# gatA (Glutamyl-tRNA(Gln) amidotransferase subunit A) in Bacillus subtilis

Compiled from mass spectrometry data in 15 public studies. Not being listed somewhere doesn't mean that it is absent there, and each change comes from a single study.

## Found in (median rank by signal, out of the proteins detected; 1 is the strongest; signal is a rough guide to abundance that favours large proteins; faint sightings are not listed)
* spores [no. 90 of 1500 (2 studies, 86 to 94)]
* spores and germinating cells [no. 94 of 1500 (1 study)]
* pellicle biofilm [no. 150 of 2500 (1 study)]
* cultured cells [no. 150 of 1600 (9 studies, middle half 140 to 180)]

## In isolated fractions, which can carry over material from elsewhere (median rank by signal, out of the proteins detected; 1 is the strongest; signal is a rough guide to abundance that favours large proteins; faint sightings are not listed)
* cultured cells, soluble fraction [no. 170 of 1700 (1 study)]
* cultured cells, cytosol [no. 170 of 930 (2 studies, 170 to 180)]